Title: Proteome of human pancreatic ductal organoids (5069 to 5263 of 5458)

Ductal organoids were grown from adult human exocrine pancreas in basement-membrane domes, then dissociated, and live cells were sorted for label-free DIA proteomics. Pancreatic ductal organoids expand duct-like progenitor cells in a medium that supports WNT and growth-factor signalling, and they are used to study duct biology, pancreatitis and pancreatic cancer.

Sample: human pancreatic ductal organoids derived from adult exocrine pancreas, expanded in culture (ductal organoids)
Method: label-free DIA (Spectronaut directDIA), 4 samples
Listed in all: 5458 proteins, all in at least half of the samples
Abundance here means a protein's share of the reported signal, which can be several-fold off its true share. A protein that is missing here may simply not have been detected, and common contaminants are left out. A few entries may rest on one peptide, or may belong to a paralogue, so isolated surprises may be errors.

gene_name	abundance (ppm)	seen_in
GINS3	8.2	4/4
ATP7A	8.2	4/4
TYMP	8.2	2/4
NSMCE3	8.2	4/4
NR2C2AP	8.2	2/4
SGPP2	8.1	2/4
ANKRD54	8.1	4/4
PANK2	8.1	4/4
SLC35B3	8.1	2/4
PPP4R3B	8	3/4
POLR2J	8	4/4
TRIM33	8	3/4
HLTF	8	4/4
GOSR2	7.9	4/4
CORO1A	7.9	2/4
TAOK2	7.9	3/4
PECR	7.9	3/4
PARP9	7.9	3/4
PIK3R1	7.9	4/4
PLPP3	7.9	3/4
CDKN2AIPNL	7.8	2/4
MFN2	7.8	4/4
BAZ1A	7.8	4/4
TUT7	7.8	4/4
SLC2A10	7.8	4/4
AGRN	7.7	4/4
SETD1A	7.7	4/4
TTC33	7.7	4/4
RFX1	7.7	4/4
DENND6A	7.7	4/4
KIF11	7.6	4/4
TMEM120A	7.6	3/4
MADD	7.6	4/4
NEPRO	7.6	4/4
PRKAB1	7.6	4/4
RBM19	7.6	3/4
TSC22D4	7.6	4/4
MYO15B	7.6	3/4
XYLB	7.6	2/4
SPECC1L	7.6	4/4
GNL1	7.5	4/4
AKR1C1	7.5	4/4
MICALL1	7.5	2/4
RABEP1	7.5	4/4
STK3	7.5	4/4
CES1	7.5	2/4
MDP1	7.5	4/4
EPN3	7.5	4/4
KBTBD11	7.4	3/4
SMG6	7.4	4/4
ADH1C	7.4	2/4
RIOK2	7.4	4/4
MAP3K6	7.4	4/4
IBTK	7.3	4/4
MIB1	7.3	4/4
TRIM56	7.3	4/4
MTMR12	7.3	3/4
MAFF	7.2	3/4
PIGG	7.2	4/4
ATXN2	7.2	4/4
MAF1	7.2	3/4
SLC35F5	7.2	3/4
ZC3H7A	7.2	3/4
CDC123	7.2	2/4
RNF25	7.1	3/4
ORC3	7.1	4/4
RBM5	7.1	3/4
ATRN	7.1	4/4
EIF1AD	7.1	3/4
MIS12	7.1	4/4
AGTPBP1	7	3/4
TMPPE	7	4/4
SLAIN1	6.9	4/4
WDR81	6.8	2/4
ISG15	6.8	2/4
AAMDC	6.8	3/4
DUS3L	6.8	4/4
SLC29A1	6.8	4/4
LRRC8C	6.7	4/4
GRAMD1B	6.7	2/4
MYO19	6.7	3/4
APAF1	6.7	4/4
MAP7D1	6.7	3/4
TELO2	6.7	4/4
CCDC61	6.7	3/4
AGO2	6.7	4/4
DDX28	6.6	3/4
SLC35F6	6.6	4/4
ATG2B	6.6	3/4
TAF8	6.5	3/4
SYT13	6.5	4/4
DCAF11	6.5	4/4
RSPRY1	6.5	2/4
CHTF18	6.5	4/4
WDR91	6.5	4/4
WWP2	6.5	2/4
ZNF185	6.5	4/4
PDPK1	6.5	4/4
AKT2	6.4	4/4
GGT1	6.4	4/4
RBIS	6.4	4/4
MTMR10	6.4	3/4
TSKU	6.4	2/4
KAT7	6.4	3/4
AVEN	6.3	4/4
SLC35D1	6.3	4/4
C3	6.3	2/4
GSTCD	6.3	4/4
PRKD2	6.2	4/4
VPS11	6.2	2/4
ABI2	6.2	3/4
FNDC3B	6.2	4/4
GSTM1	6.2	3/4
FBXL15	6.2	4/4
PDE4DIP	6.1	4/4
GNB1L	6.1	4/4
EBAG9	6.1	4/4
HYI	6.1	2/4
RELL1	6.1	4/4
TSHR	6.1	2/4
P4HTM	6.1	3/4
CAAP1	6	4/4
ANKHD1	6	4/4
CDK5RAP1	5.9	4/4
CROCC	5.9	2/4
LRMDA	5.9	4/4
WDR89	5.9	4/4
UNC93B1	5.9	4/4
STAT2	5.9	4/4
TMEM259	5.9	3/4
TMCO3	5.9	4/4
ZNRF1	5.9	4/4
JMJD7	5.9	4/4
OCRL	5.9	4/4
TTC17	5.9	2/4
PIEZO1	5.9	3/4
VPS37A	5.9	4/4
RBM45	5.8	3/4
ARRB2	5.8	3/4
DCAKD	5.8	3/4
DPEP1	5.7	2/4
INIP	5.7	4/4
SUOX	5.7	2/4
MED24	5.7	4/4
RPAP1	5.7	4/4
FOS	5.6	4/4
ZER1	5.6	4/4
BUD23	5.5	3/4
DDX49	5.5	2/4
NAF1	5.5	4/4
AMFR	5.5	2/4
PRCC	5.4	4/4
EGFR	5.4	3/4
HNF1A	5.3	3/4
LPAR2	5.3	4/4
RBM4B	5.3	3/4
ORMDL1	5.3	4/4
ARK2N	5.2	3/4
RRAGA	5.2	4/4
PNISR	5.2	4/4
SELENOM	5.2	2/4
FAM135B	5.2	4/4
TPPP	5.1	2/4
RASAL1	5.1	3/4
TRIT1	5.1	4/4
RILP	5.1	2/4
GLCE	5.1	3/4
PHYKPL	5.1	2/4
POLR1B	5.1	4/4
TSPAN13	5.1	2/4
JUND	5.1	2/4
B3GAT3	5	3/4
FAM241A	5	4/4
CALD1	5	2/4
NIPBL	5	4/4
PSME3IP1	5	2/4
SHOC2	5	4/4
SARAF	5	3/4
SLC39A9	5	4/4
BNIP3	4.9	4/4
DOCK1	4.9	4/4
TSPAN6	4.9	2/4
IFRD2	4.9	4/4
GPATCH4	4.9	2/4
PUM2	4.8	3/4
IGF2BP3	4.8	4/4
LMCD1	4.8	2/4
KCNN4	4.8	3/4
FAM83F	4.8	2/4
TMEM9	4.7	4/4
PARP14	4.7	2/4
TTI2	4.7	2/4
DNAJB6	4.7	4/4
POLE4	4.6	3/4
PDZD8	4.6	3/4